== Protein abundance in human papillary craniopharyngioma tumour tissue (1 to 228 of 5263) ==

Craniopharyngiomas are benign epithelial tumours of the sellar and suprasellar region that arise from embryonic remnants of pituitary development. They are divided into an adamantinomatous and a papillary subtype, which differ in histology and genetics. Here, papillary tumours were removed at surgery and frozen. Their proteins were digested, labelled with isobaric tandem mass tags and fractionated before mass spectrometry.

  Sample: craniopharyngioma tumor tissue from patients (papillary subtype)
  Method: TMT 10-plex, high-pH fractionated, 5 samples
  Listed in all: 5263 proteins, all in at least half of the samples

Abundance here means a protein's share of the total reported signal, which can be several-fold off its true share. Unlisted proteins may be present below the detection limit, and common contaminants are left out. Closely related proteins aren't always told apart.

PLEC (Plectin) [Q15149]: 1.5%; ANXA2 (Annexin A2) [P07355]: 1.4%; MYH9 (Myosin-9) [P35579]: 1.2%; KRT19 (Keratin, type I cytoskeletal 19) [P08727]: 1.2%; COL6A3 (Collagen alpha-3(VI) chain) [P12111]: 1.1%; AHNAK (Neuroblast differentiation-associated protein AHNAK) [Q09666]: 0.97%; B4DVQ0 (cDNA FLJ58286, highly similar to Actin, cytoplasmic 2): 0.79%; ANXA1 (Annexin A1) [P04083]: 0.75%; POSTN (Periostin, osteoblast specific factor, isoform CRA_c) [A0A024RDS2]: 0.65%.
FLNA (Filamin-A) [P21333]: 0.64%; DSP (Desmoplakin) [P15924]: 0.62%; SPTAN1 (Spectrin alpha chain, non-erythrocytic 1) [Q13813]: 0.6%; B4DR52 (Histone H2B): 0.58%; GFAP (Glial fibrillary acidic protein) [P14136]: 0.58%; ACTN4 (Alpha-actinin-4) [O43707]: 0.57%; FN1 (Fibronectin 1, isoform CRA_n) [A0A024R462]: 0.55%; LMNA (Prelamin-A/C) [P02545]: 0.54%; HEL-S-30 (Pyruvate kinase) [V9HWB8]: 0.5%.
CLTC (Clathrin heavy chain) [A0A087WVQ6]: 0.46%; HSPG2 (Heparan sulfate proteoglycan 2 (Perlecan), isoform CRA_b) [A0A024RAB6]: 0.44%; IQGAP1 (Ras GTPase-activating-like protein IQGAP1) [P46940]: 0.42%; MYOF (Myoferlin) [Q9NZM1]: 0.42%; HSP90B1 (Endoplasmin) [P14625]: 0.42%; SPTBN1 (Spectrin beta chain) [B2ZZ89]: 0.37%; HEL-S-271 (ATP synthase subunit beta) [V9HW31]: 0.37%; FLNB (Filamin-B) [O75369]: 0.35%; HEL-S-123m (ATP synthase subunit alpha) [V9HW26]: 0.35%.
DYNC1H1 (Cytoplasmic dynein 1 heavy chain 1) [Q14204]: 0.34%; P4HB (Protein disulfide-isomerase) [A0A024R8S5]: 0.33%; TUBB2A (Tubulin beta-2A chain) [Q13885]: 0.32%; COL12A1 (Collagen alpha-1(XII) chain) [Q99715]: 0.32%; HSPA8 (HSPA8 protein) [Q96IS6]: 0.31%; ACADVL (Very long-chain specific acyl-CoA dehydrogenase, mitochondrial) [P49748]: 0.31%; GAPDH (Glyceraldehyde-3-phosphate dehydrogenase) [P04406]: 0.31%; MSN (Moesin) [P26038]: 0.31%; ENO1 (Alpha-enolase) [P06733]: 0.3%.
A8K3K1 (cDNA FLJ78096, highly similar to Homo sapiens actin, alpha, cardiac muscle (ACTC), mRNA): 0.3%; MYH10 (Myosin-10) [P35580]: 0.29%; ACTN1 (Alpha-actinin-1) [P12814]: 0.29%; FBN1 (Fibrillin-1) [P35555]: 0.28%; H4C1 (Histone H4) [P62805]: 0.28%; VDAC1 (Non-selective voltage-gated ion channel VDAC1) [P21796]: 0.27%; ATP1A1 (Sodium/potassium-transporting ATPase subunit alpha-1) [P05023]: 0.27%; GSN (Gelsolin) [P06396]: 0.27%; ANXA6 (Annexin) [A0A0S2Z2Z6]: 0.27%.
E9KL44 (Epididymis tissue sperm binding protein Li 14m): 0.27%; HSPD1 (60 kDa heat shock protein, mitochondrial) [P10809]: 0.26%; ANXA4 (Annexin A4) [P09525]: 0.25%; PDIA3 (Protein disulfide-isomerase A3) [P30101]: 0.25%; COL14A1 (Collagen alpha-1(XIV) chain) [Q05707]: 0.25%; LUM (Lumican) [P51884]: 0.24%; CANX (Calnexin) [P27824]: 0.24%; VDAC2 (Voltage-dependent anion channel 2, isoform CRA_a) [A0A024QZN9]: 0.24%; COL6A1 (Collagen alpha-1(VI) chain) [P12109]: 0.23%.
VCP (Transitional endoplasmic reticulum ATPase) [P55072]: 0.23%; GLUD1 (Epididymis tissue sperm binding protein Li 18mP) [E9KL48]: 0.22%; DCN (Decorin) [P07585]: 0.22%; S100A10 (S100 calcium binding protein A10 (Annexin II ligand, calpactin I, light polypeptide (P11)), isoform CRA_b) [D3DV26]: 0.22%; TUBA1C (Tubulin alpha chain) [F5H5D3]: 0.22%; GH1 (Somatotropin) [P01241]: 0.21%; MDH2 (Malate dehydrogenase) [A0A024R4K3]: 0.21%; HSPA9 (Stress-70 protein, mitochondrial) [P38646]: 0.21%; TLN1 (Talin-1) [Q9Y490]: 0.21%.
LAMA3 (HCG1811249, isoform CRA_e) [A0A0A6YYF2]: 0.21%; CTNNA1 (Catenin alpha-1) [P35221]: 0.21%; APOB (Apolipoprotein B (Including Ag(X) antigen)) [C0JYY2]: 0.21%; HSP90AB1 (Heat shock protein HSP 90-beta) [P08238]: 0.21%; HEL-S-102 (Epididymis secretory protein Li 102) [V9HW43]: 0.21%; HEL-S-45 (Epididymis secretory protein Li 45) [V9HWG3]: 0.2%; APOA1 (Apolipoprotein A-I, isoform CRA_a) [A0A024R3E3]: 0.19%; A8K5N5 (cDNA FLJ78142, highly similar to Homo sapiens transglutaminase 1 (K polypeptide epidermal type I, protein-glutamine-gamma-glutamyltransferase), mRNA): 0.19%; SLC25A5 (SLC25A5 protein) [Q6NVC0]: 0.19%.
B3KXY9 (cDNA FLJ46359 fis, clone TESTI4049786, highly similar to Hexokinase-1 (EC 2.7.1.1)): 0.19%; PPIB (Peptidyl-prolyl cis-trans isomerase B) [P23284]: 0.19%; CALM2 (Calmodulin-2) [E7EMB3]: 0.19%; LAMC1 (Laminin subunit gamma-1) [P11047]: 0.18%; HP (Haptoglobin) [P00738]: 0.18%; A2M (Alpha-2-macroglobulin) [P01023]: 0.18%; PDIA4 (Protein disulfide-isomerase A4) [P13667]: 0.18%; TNC (Tenascin C (Hexabrachion), isoform CRA_a) [A0A024R884]: 0.18%; A8K7E0 (cDNA FLJ76911, highly similar to Homo sapiens biglycan (BGN), mRNA): 0.18%.
SERPINA1 (Epididymis secretory sperm binding protein Li 44a) [E9KL23]: 0.17%; HEL-S-99n (Calreticulin, isoform CRA_b) [V9HW88]: 0.17%; PRKDC (DNA-dependent protein kinase catalytic subunit) [P78527]: 0.17%; YWHAE (14-3-3 protein epsilon) [P62258]: 0.17%; HADHB (Trifunctional enzyme subunit beta, mitochondrial) [P55084]: 0.17%; JUP (Junction plakoglobin, isoform CRA_a) [A0A024R1X8]: 0.17%; IMMT (MICOS complex subunit MIC60) [Q16891]: 0.17%; MVP (Major vault protein) [Q14764]: 0.17%; B2RA03 (cDNA, FLJ94640, highly similar to Homo sapiens keratin 18 (KRT18), mRNA): 0.16%.
COL1A1 (Collagen alpha-1(I) chain) [P02452]: 0.16%; RPN1 (Dolichyl-diphosphooligosaccharide--protein glycosyltransferase subunit 1) [P04843]: 0.16%; ACO2 (Aconitate hydratase, mitochondrial) [A2A274]: 0.16%; LMNB2 (Lamin-B2) [Q03252]: 0.16%; LRPPRC (Leucine-rich PPR-motif containing) [E5KNY5]: 0.16%; COL6A2 (Collagen alpha-2(VI) chain) [P12110]: 0.15%; ATP2A2 (ATPase Ca++ transporting cardiac muscle slow twitch 2 isoform 1) [A0A0S2Z3L2]: 0.15%; LAMC2 (Laminin subunit gamma-2) [Q13753]: 0.15%; A0A140VJK2 (Glycerol-3-phosphate dehydrogenase): 0.15%.
ALDH4A1 (Aldehyde dehydrogenase 4 family, member A1, isoform CRA_a) [A0A024RAD8]: 0.15%; CKAP4 (Cytoskeleton-associated protein 4, isoform CRA_c) [A0A024RBH2]: 0.15%; EEF2 (Elongation factor 2) [P13639]: 0.14%; LAMB3 (Laminin beta 3 isoform 1) [A0A0S2Z3R6]: 0.14%; B2RDE1 (cDNA, FLJ96568, highly similar to Homo sapiens tropomyosin 3 (TPM3), mRNA): 0.14%; PRDX1 (Peroxiredoxin-1) [Q06830]: 0.14%; LMNB1 (Lamin-B1) [P20700]: 0.14%; B3KS79 (cDNA FLJ35730 fis, clone TESTI2003131, highly similar to ALPHA-1-ANTICHYMOTRYPSIN): 0.14%; P0DOX7 (Immunoglobulin kappa light chain): 0.14%.
HEL-S-7 (Annexin) [V9HWE0]: 0.14%; LAMB2 (Laminin, beta 2 (Laminin S), isoform CRA_a) [A0A024R319]: 0.14%; A8K486 (Peptidyl-prolyl cis-trans isomerase): 0.14%; TUFM (Elongation factor Tu, mitochondrial) [P49411]: 0.14%; MACROH2A1 (Core histone macro-H2A.1) [O75367]: 0.14%; YWHAZ (14-3-3 protein zeta/delta) [P63104]: 0.14%; S100A9 (Protein S100-A9) [P06702]: 0.14%; LAMB1 (Laminin subunit beta-1) [G3XAI2]: 0.13%; PGK1 (Phosphoglycerate kinase 1) [P00558]: 0.13%.
GNAI2 (Guanine nucleotide-binding protein G(i) subunit alpha-2) [P04899]: 0.13%; ITGB4 (Integrin beta) [A0A024R8T0]: 0.13%; NNT (Nicotinamide nucleotide transhydrogenase, isoform CRA_a) [A0A024R0C3]: 0.13%; NCL (Nucleolin) [P19338]: 0.13%; SLC25A3 (Solute carrier family 25 member 3) [Q00325]: 0.13%; HEL114 (Epididymis luminal protein 114) [V9HWK2]: 0.13%; COL1A2 (Collagen alpha-2(I) chain) [P08123]: 0.13%; COL7A1 (Collagen alpha-1(VII) chain) [Q02388]: 0.13%; CFH (Complement factor H) [P08603]: 0.12%.
GLNC1 (Globin C1) [A0A1K0GXZ1]: 0.12%; HEL-S-22 (Epididymis secretory protein Li 22) [V9HWE9]: 0.12%; TGFBI (Transforming growth factor-beta-induced protein ig-h3) [Q15582]: 0.12%; LAMA5 (Laminin subunit alpha-5) [O15230]: 0.12%; OGDH (2-oxoglutarate dehydrogenase complex component E1) [Q02218]: 0.12%; LGALS1 (Galectin-1) [P09382]: 0.12%; GOT2 (Aspartate aminotransferase) [A0A024R6W0]: 0.12%; C4A (Complement C4-A) [P0C0L4]: 0.12%; ALDOA (Fructose-bisphosphate aldolase A) [P04075]: 0.12%.
MAOB (Amine oxidase [flavin-containing] B) [P27338]: 0.12%; W8QEY1 (Lactoferrin): 0.12%; PRELP (Prolargin) [P51888]: 0.12%; CFL1 (Cofilin-1) [E9PK25]: 0.11%; COPA (Coatomer subunit alpha) [P53621]: 0.11%; C1QBP (Complement component 1 Q subcomponent-binding protein, mitochondrial) [Q07021]: 0.11%; H3C1 (Histone H3.1) [P68431]: 0.11%; B4DJ30 (cDNA FLJ61290, highly similar to Neutral alpha-glucosidase AB): 0.11%; MYL6 (Myosin light polypeptide 6) [G3V1V0]: 0.11%.
LAMA2 (Laminin subunit alpha-2) [P24043]: 0.11%; HEL-S-130P (Cathepsin D (Lysosomal aspartyl peptidase), isoform CRA_a) [V9HWI3]: 0.11%; RPS8 (40S ribosomal protein S8) [Q5JR94]: 0.11%; PRL (Growth hormone A1) [Q5I0G2]: 0.11%; RAB1A (H.sapiens ras-related Hrab1A protein) [Q5U0I6]: 0.11%; ATP5PD (ATP synthase peripheral stalk subunit d, mitochondrial) [O75947]: 0.11%; LMAN1 (Lectin, mannose-binding, 1, isoform CRA_b) [A0A024R2A7]: 0.11%; Q8IWP6 (Tubulin beta chain): 0.11%; ITGB1 (Integrin beta-1) [P05556]: 0.11%.
HSP90AA1 (Heat shock protein HSP 90-alpha) [P07900]: 0.1%; HNRNPA2B1 (Heterogeneous nuclear ribonucleoproteins A2/B1) [P22626]: 0.1%; AHNAK2 (Protein AHNAK2) [Q8IVF2]: 0.1%; B2R5H0 (Protein S100): 0.1%; RPS3 (Small ribosomal subunit protein uS3) [P23396]: 0.1%; TRIM29 (Tripartite motif-containing 29, isoform CRA_a) [A0A024R3J1]: 0.1%; SLC25A24 (Mitochondrial adenyl nucleotide antiporter SLC25A24) [Q6NUK1]: 0.1%; F13A1 (Coagulation factor XIII A chain) [P00488]: 0.1%; CCT8 (T-complex protein 1 subunit theta) [P50990]: 0.1%.
IDH2 (Isocitrate dehydrogenase [NADP], mitochondrial) [P48735]: 0.1%; SFN (14-3-3 protein sigma) [P31947]: 0.1%; B2RB23 (cDNA, FLJ95265, highly similar to Homo sapiens acetyl-Coenzyme A acyltransferase 2 (mitochondrial 3-oxoacyl-Coenzyme A thiolase) (ACAA2), nuclear gene encoding mitochondrial protein, mRNA): 0.1%; TPI1 (Triosephosphate isomerase) [P60174]: 0.1%; MAOA (Amine oxidase [flavin-containing] A) [P21397]: 0.1%; OPA1 (Dynamin-like GTPase OPA1, mitochondrial) [O60313]: 0.1%; XRCC6 (X-ray repair complementing defective repair in Chinese hamster cells 6 (Ku autoantigen, 70kDa), isoform CRA_a) [A0A024R1N4]: 0.099%; BCAP31 (B-cell receptor-associated protein 31) [P51572]: 0.098%; FH (Fumarate hydratase, mitochondrial) [P07954]: 0.098%.
RPS27A (Ubiquitin-ribosomal protein eS31 fusion protein) [P62979]: 0.098%; PLG (Plasminogen) [P00747]: 0.097%; GNB2 (Guanine nucleotide-binding protein G(I)/G(S)/G(T) subunit beta-2) [P62879]: 0.096%; CYB5R3 (NADH-cytochrome b5 reductase 3) [P00387]: 0.096%; MYO6 (Unconventional myosin-VI) [Q9UM54]: 0.095%; PRDX3 (Thioredoxin-dependent peroxide reductase, mitochondrial) [P30048]: 0.095%; EEF1A1 (Elongation factor 1-alpha 1) [P68104]: 0.095%; SOD2 (Superoxide dismutase) [A0A0C4DFU2]: 0.093%; ERLIN2 (Erlin-2) [O94905]: 0.093%.
DNAJB9 (DNAJB9 protein) [Q6FIF1]: 0.092%; PYGL (Glycogen phosphorylase, liver form) [P06737]: 0.092%; MYH11 (Myosin-11) [P35749]: 0.092%; PPL (Periplakin) [O60437]: 0.091%; LRP1 (Prolow-density lipoprotein receptor-related protein 1) [Q07954]: 0.091%; ANXA11 (Annexin) [Q5T0G8]: 0.089%; UQCRC2 (Cytochrome b-c1 complex subunit 2, mitochondrial) [P22695]: 0.089%; RPL7 (Ribosomal protein L7, isoform CRA_a) [A0A024R814]: 0.088%; B2R7T6 (cDNA, FLJ93596, highly similar to Homo sapiens sulfide quinone reductase-like (yeast) (SQRDL), mRNA): 0.088%.
PRPF8 (Pre-mRNA-processing-splicing factor 8) [Q6P2Q9]: 0.088%; ALDH7A1 (Alpha-aminoadipic semialdehyde dehydrogenase) [P49419]: 0.087%; EVPL (Envoplakin, isoform CRA_a) [A0A024R8L8]: 0.087%; MYO1C (Unconventional myosin-Ic) [O00159]: 0.087%; PKP1 (Plakophilin-1) [Q13835]: 0.087%; HEL-215 (Epididymis luminal protein 215) [Q6PUJ7]: 0.087%; NDUFS1 (NADH-ubiquinone oxidoreductase 75 kDa subunit, mitochondrial) [P28331]: 0.087%; B4E299 (cDNA FLJ54574, highly similar to Staphylococcal nuclease domain-containing protein 1): 0.086%; B2RE46 (cDNA, FLJ96923, highly similar to Homo sapiens ribophorin II (RPN2), mRNA): 0.086%.
EPHX1 (Epoxide hydrolase) [R4SBI6]: 0.086%; DSG3 (Desmoglein 3 (Pemphigus vulgaris antigen), isoform CRA_a) [A0A024RC30]: 0.086%; HSPE1 (10 kDa heat shock protein, mitochondrial) [P61604]: 0.086%; KTN1 (Kinectin) [Q86UP2]: 0.086%; HSD17B10 (Hydroxysteroid dehydrogenase 10 isoform 1) [A0A0S2Z410]: 0.086%; HNRNPM (Heterogeneous nuclear ribonucleoprotein M) [P52272]: 0.084%; C4BPA (C4b-binding protein alpha chain) [P04003]: 0.084%; COMT (Catechol O-methyltransferase) [P21964]: 0.083%; PDIA6 (Protein disulfide-isomerase A6) [Q15084]: 0.083%.
DLD (Dihydrolipoyl dehydrogenase) [A0A024R713]: 0.083%; IARS2 (Isoleucine--tRNA ligase, mitochondrial) [Q9NSE4]: 0.083%; EPPK1 (Epiplakin) [P58107]: 0.083%; HYOU1 (Hypoxia up-regulated protein 1) [Q9Y4L1]: 0.082%; HSD17B4 (Hydroxysteroid (17-beta) dehydrogenase 4, isoform CRA_b) [A0A0S2Z4J1]: 0.082%; AK3 (GTP:AMP phosphotransferase AK3, mitochondrial) [Q7Z4Y4]: 0.081%; RPS9 (Small ribosomal subunit protein uS4) [P46781]: 0.081%; VTN (Vitronectin) [D9ZGG2]: 0.081%; PHB2 (Prohibitin-2) [Q99623]: 0.081%.
A8K916 (AP complex subunit beta): 0.081%; ITGAV (ITGAV protein) [A5YM53]: 0.08%; SFPQ (Splicing factor, proline- and glutamine-rich) [P23246]: 0.08%; A8K5A4 (cDNA FLJ76826, highly similar to Homo sapiens ceruloplasmin (ferroxidase) (CP), mRNA): 0.08%; B4DI63 (cDNA FLJ59205, highly similar to Mimecan): 0.08%; ETFA (Electron transfer flavoprotein subunit alpha, mitochondrial) [P13804]: 0.08%; TUBA1A (Tubulin alpha-1A chain) [Q71U36]: 0.08%; VDAC3 (Non-selective voltage-gated ion channel VDAC3) [Q9Y277]: 0.078%; SDHA (Succinate dehydrogenase [ubiquinone] flavoprotein subunit, mitochondrial) [A0A024QZ30]: 0.078%.
TPM4 (Tropomyosin alpha-4 chain) [P67936]: 0.078%; RTN4 (Reticulon-4) [Q9NQC3]: 0.077%; PCYOX1 (Prenylcysteine oxidase 1) [Q9UHG3]: 0.077%.

Epithelial structural proteins sit near the top, including keratin 19, desmoplakin, plectin and annexins, alongside stromal matrix components such as collagen VI, periostin, fibronectin and perlecan. GFAP ranks high, consistent with reactive glial brain tissue next to the tumour being included in the specimens.